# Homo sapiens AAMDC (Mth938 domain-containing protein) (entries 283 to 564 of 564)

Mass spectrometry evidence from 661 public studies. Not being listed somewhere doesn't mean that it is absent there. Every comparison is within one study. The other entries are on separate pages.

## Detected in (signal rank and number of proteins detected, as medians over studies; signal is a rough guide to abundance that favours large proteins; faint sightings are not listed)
- neural progenitor cells — no. 3600 of 7500 (2 studies, 2700 to 4400)
- ME-1 cells — no. 3200 of 5800 (1 study)
- blood neutrophils — no. 2800 of 4400 (2 studies, 2500 to 3000)
- OVCAR-8 cells — no. 3300 of 6300 (2 studies, 3200 to 3500)
- A549-ACE2 cells (Homo sapiens with Severe acute respiratory syndrome coronavirus 2) — no. 3100 of 5400 (2 studies, 2600 to 3500)
- SK-MEL-147 cells — no. 3700 of 8000 (1 study)
- KMS-34 cells — no. 2900 of 4700 (1 study)
- EBC-1 cells — no. 3500 of 7100 (1 study)
- hTERT RPE-1 cells — no. 3700 of 7800 (2 studies, 2700 to 4600)
- U251 cells — no. 3400 of 6600 (2 studies, 3300 to 3600)
- BT40 cells — no. 2900 of 4600 (1 study)
- colon mucosa — no. 2800 of 4600 (2 studies, 2500 to 3200)
- Caco-2 cells (Homo sapiens with Severe acute respiratory syndrome coronavirus 2) — no. 3000 of 5100 (4 studies, 2400 to 3600)
- skin tumor — no. 3400 of 6500 (1 study)
- induced pluripotent stem cells — no. 3700 of 7800 (8 studies, middle half 3300 to 4700)
- embryonic stem cells — no. 3800 of 8100 (4 studies, 2200 to 4600)
- skin organoid epidermis — no. 3600 of 7100 (1 study)
- NCI-H660 cells — no. 4100 of 9500 (1 study)
- SiHa cells (Homo sapiens with Human papillomavirus type 16) — no. 2700 of 3900 (1 study)
- AC16 cells (Homo sapiens with Severe acute respiratory syndrome coronavirus 2) — no. 2800 of 4400 (1 study)
- cerebral cortex — no. 3400 of 6200 (2 studies, 3300 to 3400)
- hippocampal graft (Homo sapiens with Mus musculus) — no. 3800 of 7600 (1 study)
- JeKo-1 cells — no. 3200 of 5500 (1 study)
- MM.1S cells — no. 3500 of 6400 (4 studies, 1200 to 5400)
- head and neck squamous cell carcinoma tumor — no. 4100 of 9200 (1 study)
- kidney tubulointerstitium — no. 3600 of 6800 (1 study)
- OVSAHO cells — no. 3100 of 5000 (1 study)
- AGS cells — no. 3200 of 5300 (3 studies, 2200 to 4000)
- TEX cells — no. 3600 of 6800 (1 study)
- Huh7 cells — no. 3900 of 8200 (5 studies, 2000 to 5500)
- UT-7 cells — no. 3300 of 5900 (1 study)
- OCI-Ly1 cells — no. 3900 of 7900 (1 study)
- kidney cortex — no. 3500 of 6200 (1 study)
- MIA PaCa-2 cells — no. 3500 of 6100 (6 studies, 2800 to 5400)
- MDA-MB-415 cells — no. 2800 of 4000 (1 study)
- prefrontal cortex — no. 4100 of 8500 (1 study)
- COR-L24 cells — no. 4100 of 8500 (1 study)
- KCNR cells — no. 4200 of 8700 (1 study)
- KBM-7 cells — no. 3900 of 7500 (1 study)
- trophectoderm-like cells — no. 4200 of 8600 (1 study)
- hippocampus — no. 3100 of 4800 (1 study)
- H460 cells — no. 3700 of 6500 (1 study)
- A549-ACE2 cells (Homo sapiens with Severe acute respiratory syndrome-related coronavirus) — no. 3400 of 5700 (1 study)
- iPSC-derived cardiac cells — no. 3800 of 6800 (1 study)
- ovarian carcinoma — no. 3100 of 4400 (1 study)
- LPS141 cells — no. 3800 of 6600 (1 study)
- HCT116 cells — no. 3800 of 6800 (4 studies, 3400 to 4200)
- monocyte-derived macrophages — no. 3500 of 5700 (2 studies, 3400 to 3600)
- Huh7 cells (Homo sapiens with SARS coronavirus) — no. 3700 of 6500 (1 study)
- cancer cell lines — no. 3900 of 6900 (2 studies, 3700 to 4100)
- MAST109 cells — no. 4400 of 8700 (1 study)
- NCI-H2030 cells — no. 3700 of 6200 (1 study)
- fibroblasts (Homo sapiens with human cytomegalovirus) — no. 3800 of 6600 (1 study)
- LGG275 astrocytoma cells — no. 3400 of 5300 (1 study)
- SW1990 cells — no. 4000 of 7000 (1 study)
- SNU-423 cells — no. 3900 of 6600 (1 study)
- MEG-01 cells — no. 4100 of 7300 (2 studies, 3700 to 4400)
- Huh7 cells (Homo sapiens with Severe acute respiratory syndrome coronavirus 2) — no. 3600 of 5900 (2 studies, 2700 to 4600)
- JHOC-5 cells — no. 4000 of 6900 (2 studies, 3400 to 4500)
- HFF-1 cells (Homo sapiens with Human betaherpesvirus 5) — no. 3400 of 5100 (1 study)
- THP-1 cells (Homo sapiens with Semliki Forest virus) — no. 3400 of 4900 (1 study)
- fibroblasts — no. 4100 of 7300 (1 study)
- SW620 cells — no. 4100 of 7200 (2 studies, 3600 to 4600)
- AsPC-1 cells — no. 3900 of 6700 (1 study)
- U1 cells (Homo sapiens with Human immunodeficiency virus 1) — no. 3900 of 6400 (1 study)
- Panc 10.05 cells — no. 3600 of 5500 (1 study)
- vertebra — no. 3700 of 5700 (1 study)
- GSC456 glioblastoma stem cells — no. 4100 of 7000 (1 study)
- fibroblasts (Homo sapiens with Murine respirovirus) — no. 4200 of 7300 (1 study)
- glioblastoma cells — no. 4100 of 7200 (3 studies, 3100 to 4300)
- liver spheroids — no. 3800 of 5900 (1 study)
- WM239A cells — no. 4100 of 7200 (1 study)
- K029A cells — no. 4000 of 6600 (1 study)
- A375 cells — no. 4200 of 7400 (2 studies, 4000 to 4500)
- colorectal cancer organoids — no. 3900 of 6200 (1 study)
- lymphoma cell lines — no. 4700 of 9100 (1 study)
- prostate cancer cells — no. 4900 of 9600 (1 study)
- SK-N-BE(2) cells (Homo sapiens with Human alphaherpesvirus 3) — no. 3700 of 5600 (1 study)
- skull — no. 3500 of 5100 (1 study)
- A549-hACE2 cells — no. 4100 of 6700 (1 study)
- iPSC-derived cardiomyocytes — no. 4000 of 6500 (3 studies, 2200 to 4000)
- NB4 cells — no. 3900 of 6000 (1 study)
- urothelial cells (Homo sapiens with BK polyomavirus) — no. 4400 of 7500 (1 study)
- iPSC-derived microglia — no. 4100 of 6500 (1 study)
- GAMG cells — no. 4300 of 7400 (1 study)
- urothelial cells — no. 4400 of 7500 (1 study)
- SUM159PT cells — no. 4000 of 6400 (2 studies, 3100 to 5000)
- Calu-3 cells (Homo sapiens with Severe acute respiratory syndrome coronavirus 2) — no. 4400 of 7400 (3 studies, 3300 to 5000)
- OPM-2 cells — no. 4600 of 8100 (1 study)
- NALM-6 cells — no. 4600 of 8100 (1 study)
- Huh7 cells (Homo sapiens with MERS coronavirus) — no. 4200 of 6900 (1 study)
- NCI-H929 cells — no. 4700 of 8500 (1 study)
- MCF10A cells — no. 4700 of 8400 (2 studies, 4600 to 4800)
- A549-hACE2 cells (Homo sapiens with Severe acute respiratory syndrome coronavirus 2) — no. 4200 of 6700 (1 study)
- hESC-derived organoids — no. 4400 of 7200 (1 study)
- HFFF-TERT fibroblasts (Homo sapiens with Human betaherpesvirus 5) — no. 4600 of 7800 (1 study)
- astrocytes (Homo sapiens with Severe acute respiratory syndrome coronavirus 2) — no. 3900 of 5600 (1 study)
- Hs 578T cells — no. 3900 of 5800 (1 study)
- HUVEC-CS cells — no. 4000 of 5900 (1 study)
- KM12C cells — no. 4300 of 6800 (1 study)
- LP-1 cells — no. 4700 of 8100 (1 study)
- tumor — no. 4200 of 6200 (1 study)
- cultured breast cell line — no. 4400 of 6900 (1 study)
- induced neurons — no. 4500 of 7000 (2 studies, 4400 to 4500)
- LM2 cells — no. 4600 of 7400 (1 study)
- ARPE-19 cells — no. 4300 of 6600 (2 studies, 2900 to 5700)
- A-498 cells — no. 4600 of 7400 (1 study)
- RKO cells — no. 4600 of 7300 (2 studies, 4500 to 4800)
- Calu-3 cells — no. 4800 of 7400 (2 studies, 4600 to 5000)
- A431 cells — no. 5000 of 7900 (1 study)
- iPSC-derived neural cells — no. 5100 of 8300 (1 study)
- MEL202 R625G-DEG cells — no. 5100 of 7900 (1 study)
- gastric cancer cell lines — no. 5000 of 7500 (1 study)
- THP-1 macrophages (Homo sapiens with Vaccinia virus) — no. 4900 of 7200 (1 study)
- SW1463 cells — no. 5400 of 8600 (1 study)
- SNU-C5 cells (Homo sapiens with Escherichia coli) — no. 5700 of 9100 (1 study)
- SK-MEL-28 cells — no. 6300 of 11000 (1 study)
- SNU-C5 cells — no. 5500 of 8000 (1 study)
- LS180 cells — no. 6400 of 11000 (1 study)
- SK-MEL-2 cells — no. 5600 of 8000 (1 study)
- 1321N1 cells — no. 6500 of 11000 (1 study)

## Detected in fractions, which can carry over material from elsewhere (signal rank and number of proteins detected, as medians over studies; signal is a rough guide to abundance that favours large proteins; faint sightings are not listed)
- retina, RIPA buffer extract — no. 420 of 4600 (1 study)
- IMR-90 cells, soluble fraction — no. 900 of 7100 (1 study)
- retina, lysis buffer extract — no. 840 of 4400 (1 study)
- seminal plasma, extracellular vesicles — no. 650 of 2200 (1 study)
- SW480 cells, culture medium — no. 1100 of 5100 (1 study)
- hippocampus, lysis buffer extract — no. 1200 of 4300 (1 study)
- engineered vascular tissue, soluble extract — no. 1900 of 8100 (1 study)

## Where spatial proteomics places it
- cytosol — U2OS cells, Flp-In 293 cells, HEK293 cells, SGBS adipocytes, SGBS preadipocytes, CFBE41o- cells, A549 cells

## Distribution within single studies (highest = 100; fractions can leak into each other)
- haematopoietic and lymphoid cancer cell lines 100, prostate cancer cell lines 53, ovary cancer cell lines 52, breast cancer cell lines 52, down to esophagus cancer cell lines 23
- HCC1569 cells 100, MCF7 cells 89, HCC1187 cells 83, LCC2 cells 69, down to HCC1954 cells 55
- HCC1599 cells 100, MDA-MB-231 cells 75, HCC1937 cells 69, MDA-MB-468 cells 66, down to SUM185PE cells 37
- foreskin fibroblasts 100, embryoid bodies 66, embryonic stem cells 54
- SET-2 cells 100, ME-1 cells 80, KG-1a cells 76, Kasumi-1 cells 73, down to OCI-AML2 cells 10
- SK-MEL-3 cells 100, G-361 cells 41, SK-MEL-1 cells 37, RPMI-7951 cells 36, down to A375 cells 20
- RPMI-8402 cells 100, ALL-SIL cells 100, MOLT-14 cells 96, COG-LL-394h cells 90, down to MOLT-16 cells 34
- TT cells 100, COR-L24 cells 63, KYSE-270 cells 11
- HEK293T cells 100, SK-N-AS cells 52, Jurkat cells 45, CAL-33 cells 31
- adipocytes 100, white adipose tissue 60, stromal vascular fraction 21
- SNU-387 cells 100, Huh7 cells 46, HuH-6 cells 32, HLE cells 26, down to Hep3B cells 13
- NCI-H1975 cells 100, MCF7 cells 43, BLM cells 37, LPS141 cells 33, down to SK-MEL-2 cells 11
- PANC-1 cells 100, MIA PaCa-2 cells 54, Panc 10.05 cells 51, AsPC-1 cells 50, down to HPAC cells 27
- SNU-387 cells 100, Huh7 cells 47, Huh-6 cells 32, PH5CM-LTb1 cells 29, down to HepG2 cells 13
- NIH:OVCAR-3 cells 100, KURAMOCHI cells 46, SK-OV-3 cells 35, CaOV3 cells 23, down to ES-2 cells 2
- MDA-MB-231 cells 100, BT-549 cells 76, MCF10A cells 4

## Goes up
- gemcitabine (20 nM, 24 h) vs untreated — human A375 melanoma cells — 1.6x (n=3)
- CHIR99021 vs untreated — concentrated conditioned medium of human bone marrow-derived multipotent stromal cells cultured in serum-free medium — 1.7x (n=4)
- IFN-gamma vs untreated — concentrated conditioned medium of human bone marrow-derived multipotent stromal cells cultured in serum-free medium — 1.8x (n=4)
- CHIR99021 plus IFN-gamma vs untreated — concentrated conditioned medium of human bone marrow-derived multipotent stromal cells cultured in serum-free medium — 1.7x (n=4)
- BT-549 triple-negative breast cancer cells vs non-tumorigenic MCF-10A cells — human BT-549 breast cancer cells vs human MCF-10A breast epithelial cells — 17x (n=9)
- hESC-macrophage engraftment vs no macrophages, day 3 — engineered cardiac microtissues from human embryonic stem cell-derived cardiomyocytes and fibroblasts — 1.9x (n=7)
- day 43 vs day 0 of differentiation — human cerebral organoids derived from stem cells — 1.8x (n=4)
- day 70 vs day 0 of differentiation — human cerebral organoids derived from stem cells — 2x (n=4)
- day 120 vs day 0 of differentiation — human cerebral organoids derived from stem cells — 2.7x (n=4)
- Torin vs DMSO — cultured human cells (FamC set) — 1.8x (n=4)
- rosiglitazone vs solvent control — adipocytes differentiated in culture from stromal vascular fraction cells of human subcutaneous adipose tissue — 1.9x (n=7)
- embryoid bodies vs iPSCs — embryoid bodies differentiated from human hi12 iPSCs vs human hi12 induced pluripotent stem cells — 1.4x (n=3)
- cerebral amyloid angiopathy vs non-demented controls (Braak 0-3) — frontal cortex tissue homogenates from human donors — 1.6x (n=5)
- 5 µM FRB44 vs untreated — patient-derived GNS166 glioma stem cells cultured as adherent neural stem cell cultures — 1.6x (n=4)
- 5 µM FRB56 vs untreated — patient-derived GNS166 glioma stem cells cultured as adherent neural stem cell cultures — 1.6x (n=4)
- PHD2 and GSTP1 double knockout vs control — human HT29 colorectal cancer cells — 1.5x (n=3)
- SARS-CoV infection (48 h) vs mock — human Huh7 hepatoma cells — 1.4x (n=3)
- Inflachromene (5 days) vs untreated — proliferative early-passage human IMR90 lung fibroblasts — 1.6x (n=3)
- day 1 vs day 0 of neuronal differentiation — H9 human embryonic stem cells differentiating into induced neurons by NGN2 induction — 1.4x (n=2)
- day 2 vs day 0 of neuronal differentiation — H9 human embryonic stem cells differentiating into induced neurons by NGN2 induction — 1.5x (n=2)
- day 4 vs day 0 of neuronal differentiation — H9 human embryonic stem cells differentiating into induced neurons by NGN2 induction — 1.6x (n=2)
- day 6 vs day 0 of neuronal differentiation — H9 human embryonic stem cells differentiating into induced neurons by NGN2 induction — 1.4x (n=2)
- day 8 vs day 0 of neuronal differentiation — H9 human embryonic stem cells differentiating into induced neurons by NGN2 induction — 1.3x (n=2)
- apical-out suspension culture vs Matrigel culture, both in differentiation medium for 6 days — human jejunal enteroids derived from adult stem cells — 6.7x (n=4)
- day 34 vs day 22 of differentiation — kidney organoids differentiated from human induced pluripotent stem cells — 1.8x (n=3)
- day 15 of differentiation vs day 0, wild type — human LUHMES cells differentiated towards neurons in culture — 1.6x (n=3)
- tamoxifen-resistant (TAMR) cells with 4-hydroxytamoxifen vs parental cells in normal medium — human MCF7 breast cancer cells — 1.6x (n=3)
- cisplatin-resistant vs cisplatin-sensitive — human MDA-MB-231 triple-negative breast cancer cells — 1.6x (n=3)
- MDA-MB-231 triple-negative breast cancer cells vs non-tumorigenic MCF-10A cells — human MDA-MB-231 breast cancer cells vs human MCF-10A breast epithelial cells — 26x (n=9)
- dexamethasone vs solvent control — human MM1.S multiple myeloma cells — 1.6x (n=4)
- MEK inhibitor (72 h) vs DMSO — human high-grade serous ovarian cancer cells — 2.2x (n=3)
- RMC-7977 (168 h) vs DMSO — human PANC-1 pancreatic cancer cells — 1.8x (n=3)
- sotorasib (5 days) vs DMSO — human pancreatic ductal adenocarcinoma cells — 1.6x (n=3)
- PC3 prostate cancer cells vs benign RWPE-1 cells, both in MEM — human PC3 prostate cancer cells vs human RWPE-1 benign prostate epithelial cells — 2.4x (n=3)
- day 3 vs day 0 of neuronal induction, 2D culture — human ReNcell neural stem cells differentiated into neurons — 1.9x (n=2)
- day 8 vs day 0 of neuronal induction, 2D culture — human ReNcell neural stem cells differentiated into neurons — 2.1x (n=2)
- day 18 vs day 0 of neuronal induction, 2D culture — human ReNcell neural stem cells differentiated into neurons — 1.7x (n=2)
- 10 µM TCBPS vs DMSO (4 days) — in vitro differentiated human SGBS adipocytes — 1.8x (n=4)
- 10 µM TBBPS vs DMSO (8 days) — in vitro differentiated human SGBS adipocytes — 1.6x (n=4)
- FT671 vs DMSO, undifferentiated — human SH-SY5Y neuroblastoma cells — 2x (n=3)
- MZ1-resistant vs parental — human SUM159 breast cancer cells — 2.4x (n=4)
- 2% DMSO vs N2B27 medium without DMSO — human naive pluripotent stem cells differentiated in 2D culture toward trophectoderm — 1.5x
- 10 µM L41 (72 h) vs untreated — human U251 glioblastoma cells — 2.4x (n=3)
- CPSF6 knockdown vs non-silencing control, both at 37 °C — human U-2 OS osteosarcoma cells — 1.5x (n=4)
- reconditioning with whole blood vs decellularized — tissue-engineered human veins — 1.3x (n=15)

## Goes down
- 22Rv1 prostate cancer cells vs benign RWPE-1 cells, both in MEM — human 22Rv1 prostate cancer cells vs human RWPE-1 benign prostate epithelial cells — 4.3x (n=3)
- bleomycin (60 ug/mL, 72 h) vs DMSO control — human A549 lung adenocarcinoma cells — 1.7x (n=5)
- EBV infection (2 days) vs uninfected — primary B cells isolated from human peripheral blood and cultured — 1.5x (n=3)
- bone marrow (immature) reticulocytes vs circulating reticulocytes — human bone marrow reticulocytes vs human circulating reticulocytes isolated from peripheral blood — 2.7x (n=4)
- ancestral SARS-CoV-2 (7 days) vs UV-inactivated ancestral virus — human Calu-3 lung adenocarcinoma cells — 1.3x (n=3)
- ancestral SARS-CoV-2 (7 days) vs not infected — human Calu-3 lung adenocarcinoma cells — 1.3x (n=3)
- alpha variant SARS-CoV-2 (7 days) vs not infected — human Calu-3 lung adenocarcinoma cells — 1.6x (n=3)
- colorectal cancer tumor vs adjacent normal tissue — colon tissue from colorectal cancer patients — 1.5x (n=45)
- cortical organoids (IDMA medium) vs undifferentiated iPSCs — 10-week cortical organoids differentiated from human induced pluripotent stem cells vs human induced pluripotent stem cells (UCLiOO017-A-1 line) — 1.9x (n=3)
- cortical organoids (BrainPhys medium) vs undifferentiated iPSCs — 10-week cortical organoids differentiated from human induced pluripotent stem cells vs human induced pluripotent stem cells (UCLiOO017-A-1 line) — 4.7x (n=3)
- cysteine vs untreated — human cultured cells — 1.5x (n=3)
- 30 days of differentiation vs undifferentiated stem cells — human neocortex-derived neuroepithelial stem cell cultures — 1.9x (n=3)
- 60 days of differentiation vs undifferentiated stem cells — human neocortex-derived neuroepithelial stem cell cultures — 2.9x (n=3)
- 90 days of differentiation vs undifferentiated stem cells — human neocortex-derived neuroepithelial stem cell cultures — 1.9x (n=3)
- 120 days of differentiation vs undifferentiated stem cells — human neocortex-derived neuroepithelial stem cell cultures — 1.9x (n=2)
- toxic epidermal necrolysis vs healthy skin — pan-cytokeratin-positive keratinocytes laser-microdissected from FFPE skin biopsies of people — 2.9x (n=5)
- non-peripartum cardiomyopathy vs healthy donors — left ventricular myocardium of adult women — 1.8x (n=4)
- ATP5MG-tFT vs ILE-Deg-tFT expression — human HEK293 Flp-In T-REx cells — 1.5x (n=4)
- MG132 vs DMSO in complete medium — human HEK293T cells — 1.8x (n=4)
- MG132 vs DMSO in cysteine-free medium — human HEK293T cells — 1.9x (n=4)
- serum-free substitute vs fetal bovine serum at seeding, 1 week culture — 3D spheroids of primary human hepatocytes — 1.7x (n=4)
- HCMV infection (72 h) vs mock, in wild-type cells — human HFF-1 foreskin fibroblasts — 1.8x (n=4)
- MG132 (from 2 h after infection) vs no MG132, in vaccinia virus infection at 12 h — human HFFF-TERT fibroblasts — 1.3x (n=3)
- serum starvation (0.01% FBS, 1 day) vs complete medium — proliferative early-passage human IMR90 lung fibroblasts — 1.7x (n=3)
- Ngn2-induced neurons (18 days) vs hiPSCs — human hiPSC-derived Ngn2-induced neurons vs human hiPSCs — 2.2x (n=2)
- day 7 of neuronal induction vs undifferentiated iPSCs — human iPSC-derived cells carrying doxycycline-inducible NGN2, cultured feeder-free — 1.8x (n=3)
- day 14 of neuronal induction vs undifferentiated iPSCs — human iPSC-derived cells carrying doxycycline-inducible NGN2, cultured feeder-free — 3.7x (n=3)
- iPSC 201B7 vs parental dermal fibroblasts — human induced pluripotent stem cells 201B7 vs human dermal fibroblasts HDF1388 in culture — 2x (n=3)
- aneurysm tissue without thrombus vs control aorta — infrarenal abdominal aorta tissue from human adults — 5.2x (n=5)
- lesional vs non-lesional skin of psoriasis patients — laser-microdissected inner epidermis (excluding stratum corneum) of human skin biopsies — 2.6x (n=8)
- lesional psoriasis skin vs healthy control skin — laser-microdissected inner epidermis (excluding stratum corneum) of human skin biopsies — 3.2x (n=8)
- day 5 vs day 0 of doxycycline-induced NGN3 differentiation — human NGN3-inducible iPSC-derived neurons (NGN3m line) differentiated in culture — quantified only in Day 0 (n=3)
- day 5 vs day 3 of doxycycline-induced NGN3 differentiation — human NGN3-inducible iPSC-derived neurons (NGN3m line) differentiated in culture — quantified only in Day 3 (n=3)
- day 7 of differentiation vs day 0 iPSCs — human Ff-I01 iPSCs differentiated into hepatocyte-like cells in 2D culture — 2.3x (n=3)
- day 9 of differentiation vs day 0 iPSCs — human Ff-I01 iPSCs differentiated into hepatocyte-like cells in 2D culture — 1.6x (n=3)
- day 11 of differentiation vs day 0 iPSCs — human Ff-I01 iPSCs differentiated into hepatocyte-like cells in 2D culture — 1.8x (n=3)
- day 13 of differentiation vs day 0 iPSCs — human Ff-I01 iPSCs differentiated into hepatocyte-like cells in 2D culture — 1.9x (n=3)
- day 17 of differentiation vs day 0 iPSCs — human Ff-I01 iPSCs differentiated into hepatocyte-like cells in 2D culture — 2.4x (n=2)
- activation for 18 h vs unstimulated — human Jurkat T cells — 1.8x (n=3)
- chronic BRAF-inhibitor resistant vs parental, both DMSO-treated — human K029A melanoma cells — 3.5x (n=3)
- differentiation day 3 (72 h) vs proliferating myoblasts (day -1) — immortalized human KM155C25 skeletal muscle satellite cells — 1.3x (n=3)
- differentiation day 4 (96 h) vs proliferating myoblasts (day -1) — immortalized human KM155C25 skeletal muscle satellite cells — 1.3x (n=3)
- lung tumor vs normal tumor-adjacent tissue — lung tissue of non-small cell lung cancer patients — 1.5x (n=25)
- stimulation (anti-CD3/CD28, IL-12, IL-18, 18 h) vs IL-2 only — IL-2 expanded human MAIT cells isolated from blood and cultured — 2x (n=4)
- co-culture with MDA-MB-231 cells (24 h, Transwell) vs culture alone — human MCF7 breast cancer cells — 1.5x (n=3)
- co-culture with neural progenitor cells vs spheroids alone — human MCF-7 breast cancer cells FACS-sorted from 3D spheroids — 1.5x (n=4)
- CD44 siRNA knockdown vs control — human MDA-MB-468 breast cancer cells — 1.3x (n=3)
- M1 polarization (LPS + IFN-gamma) vs M2 polarization (IL-4 + IL-13) — in vitro polarized macrophages derived from blood monocytes of healthy donors — 5.5x (n=3)
- PRLX-93936 (500 nM, 10 h) vs DMSO — human PANC-1 pancreatic cancer cells — 1.6x (n=3)
- day 59 duct-like organoids vs day 13 pancreatic progenitors — pancreatic cells differentiated in vitro from human embryonic stem cell line HUES8 — 1.3x (n=3)
- 5 uM brequinar (24 h) vs DMSO — human PaTu-8902 pancreatic cancer cells — 1.5x (n=3)
- 500 nM brequinar (7 days) vs DMSO — human PaTu-8902 pancreatic cancer cells — 1.3x (n=3)
- signet ring carcinoma cells vs non-cancerous epithelial cells — laser-microdissected cells from formalin-fixed prostate tissue of a patient with signet ring cell carcinoma — 2.8x (n=3)
- day 18 vs day 0 of neuronal induction, 3D culture — human ReNcell neural stem cells differentiated into neurons — 1.5x (n=2)
- 48 h after enzymatic dissociation vs undissociated monolayer — human induced pluripotent stem cell-derived retinal pigment epithelium monolayers — 1.6x (n=3)
- HFrEF without right ventricular dysfunction vs non-failing donor hearts — right ventricular myocardium of human hearts — 1.6x (n=10)
- HFrEF with right ventricular dysfunction vs non-failing donor hearts — right ventricular myocardium of human hearts — 2.7x (n=10)
- 10 µM TBBPA vs DMSO (8 days) — in vitro differentiated human SGBS adipocytes — 2.9x (n=4)
- 10 µM TCBPA vs DMSO (8 days) — in vitro differentiated human SGBS adipocytes — 2.2x (n=4)
- differentiation for 10 days vs undifferentiated, wild type — human SH-SY5Y neuroblastoma cells — 3.6x (n=3)
- 10-fold excess cysteine vs complete medium (24 h) — human SKBR3 cells — 2.7x (n=3)
- 2 days after wounding vs 1 day after wounding — full-thickness skin biopsies from leg wounds of healthy older adults — 1.6x (n=14)
- 7 days after wounding vs 1 day after wounding — full-thickness skin biopsies from leg wounds of healthy older adults — 2x (n=14)
- 500 nM decitabine vs untreated — human SKOV3-IP1 ovarian cancer cells — 1.5x (n=3)
- Semliki Forest virus infection vs mock — human THP-1 cells — 2x (n=4)
- PMA-differentiated M0 macrophages vs undifferentiated THP-1 monocytes — PMA-differentiated human THP-1 macrophages vs human THP-1 cells — 1.7x (n=3)

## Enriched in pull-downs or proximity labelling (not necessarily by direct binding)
- RIPK2-miniTurbo pull-down vs GFP-miniTurbo, both DMSO — streptavidin pull-downs of miniTurbo proximity labelling in human Flp-In T-REx 293 cells — 5.8x (n=3)
- Af1521 beads vs empty beads, with wild-type PARP14 expressed — Af1521 macrodomain pull-downs from human HEK293T cells expressing YFP-PARP14 vs empty control-bead pull-downs from human HEK293T cells expressing YFP-PARP14 — 3.4x (n=5, technical repeats)
- NUDT5-3xFlag pull-down vs untagged control pull-down — anti-FLAG pull-downs from human HEK293T cells — 2.9x (n=3, technical repeats)
- NUDT5 Y74F-3xFlag pull-down vs untagged control pull-down — anti-FLAG pull-downs from human HEK293T cells — 3.5x (n=3, technical repeats)

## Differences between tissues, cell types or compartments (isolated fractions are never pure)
- primary adipocytes vs stromal vascular fraction — Homo sapiens — 3.5x higher (n=7)
- immune-enriched vs tumor-enriched cellular neighborhood — archival FFPE triple-negative breast cancer tissue, laser-microdissected cellular neighborhoods — 1.6x lower (n=4)
- CAF secretome vs colorectal cancer cell secretome — Homo sapiens culture medium — 1.4x higher (n=9)
- nucleus vs cytosol, resting cells — Homo sapiens CD4+ T cells — 2x lower (n=3)
- membrane/organelle fraction vs cytosol, resting cells — Homo sapiens CD4+ T cells — 2x lower (n=3)
- FOXJ1-positive vs FOXJ1-negative epithelium — laser-microdissected epithelial cells from human fallopian tube lesions and high-grade serous carcinoma — 1.6x lower (n=25)
- fibroblasts vs iPSCs — Homo sapiens — 1.5x higher (n=3)
- foreskin fibroblasts vs H9 embryonic stem cells — Homo sapiens — 1.8x higher (n=3)
- immortalized HCMEC/D3 cells vs primary HBMVEC — Homo sapiens — 2.7x lower (n=3)
- HLE cells vs PH5CH hepatocytes — Homo sapiens — 1.7x higher (n=3)
- KURAMOCHI vs OVSAHO cells — Homo sapiens — 3.8x higher (n=6)
- KURAMOCHI vs NIHOVCAR3 cells — Homo sapiens — 2.2x lower (n=6)
- KURAMOCHI vs CAOV3 cells — Homo sapiens — 1.9x higher (n=6)
- islets vs exocrine tissue, non-pregnant — Homo sapiens — 1.6x lower (n=6)
- whole adipose tissue vs stromal vascular fraction — Homo sapiens — 2.6x higher (n=7)

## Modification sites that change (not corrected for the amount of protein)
- K24 acetylation (Q9H7C9): HDAC3 knockout with catalytically inactive HDAC3 vs wild type — human HAP1 cells — 1.4x lower (n=3)
- S46 phosphorylation (Q9H7C9): DYRK1A(WT)-SFB overexpression vs parental — human RPE-1 retinal pigment epithelial cells — 1.7x lower (n=4)
- S46 phosphorylation (Q9H7C9): kinase-dead DYRK1A(K188R)-SFB vs wild-type DYRK1A-SFB overexpression — human RPE-1 retinal pigment epithelial cells — 1.6x higher (n=4)
- S46 phosphorylation (Q9H7C9): 2 µM rosiglitazone vs solvent control — differentiated human SGBS adipocytes at day 12 — 2.8x higher (n=4)
- S46 phosphorylation (Q9H7C9): 4 days vs 0 min of differentiation — human pluripotent stem cells differentiating into cerebral organoids — 1.4x higher (n=4)
- S46 phosphorylation (Q9H7C9): 8 days vs 0 min of differentiation — human pluripotent stem cells differentiating into cerebral organoids — 1.3x higher (n=4)